NANS – N-acetylneuraminate synthase in Macaca fascicularis

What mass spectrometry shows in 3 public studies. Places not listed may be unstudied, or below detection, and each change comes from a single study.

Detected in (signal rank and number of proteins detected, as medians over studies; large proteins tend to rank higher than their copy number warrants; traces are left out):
spinal cord — rank 820 of 5200 (1 study)
cerebral cortex — rank 1100 of 5300 (1 study)
liver — rank 1700 of 4300 (1 study)

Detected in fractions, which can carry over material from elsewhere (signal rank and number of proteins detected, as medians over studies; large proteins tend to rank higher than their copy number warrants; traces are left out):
cerebral cortex, synaptosomes — rank 1300 of 7900 (1 study)